# CSNK2B (Casein kinase II subunit beta) in Oryctolagus cuniculus

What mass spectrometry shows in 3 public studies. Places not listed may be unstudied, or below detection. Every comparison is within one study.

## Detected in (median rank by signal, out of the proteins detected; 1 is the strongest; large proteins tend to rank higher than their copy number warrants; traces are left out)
- adipose-derived mesenchymal stem cells | rank 1200 of 1800 (1 study)
- heart left ventricle | rank 2100 of 4300 (1 study)

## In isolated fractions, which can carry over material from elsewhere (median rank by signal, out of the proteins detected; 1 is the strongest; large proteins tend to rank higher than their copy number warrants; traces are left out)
- brain, extracellular vesicles | rank 230 of 1600 (1 study)